# PF3D7_1123900 (H/ACA ribonucleoprotein complex subunit 2) in Plasmodium falciparum

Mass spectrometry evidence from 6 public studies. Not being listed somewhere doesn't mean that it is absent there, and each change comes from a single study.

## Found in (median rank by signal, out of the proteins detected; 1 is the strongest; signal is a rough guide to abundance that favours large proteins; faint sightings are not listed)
- cultured cells (Plasmodium falciparum with Homo sapiens); no. 130 of 2500 (1 study)
- gametocytes; no. 230 of 4300 (1 study)
- asexual blood stage (Plasmodium falciparum with Homo sapiens); no. 280 of 5900 (1 study)
- cultured cells; no. 230 of 3800 (2 studies, 130 to 330)
- stage V gametocytes; no. 550 of 2300 (1 study)

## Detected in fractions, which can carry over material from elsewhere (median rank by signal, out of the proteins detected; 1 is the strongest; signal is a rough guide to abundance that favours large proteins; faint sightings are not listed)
- gametocytes, 45-60% sucrose fraction; no. 440 of 1700 (1 study)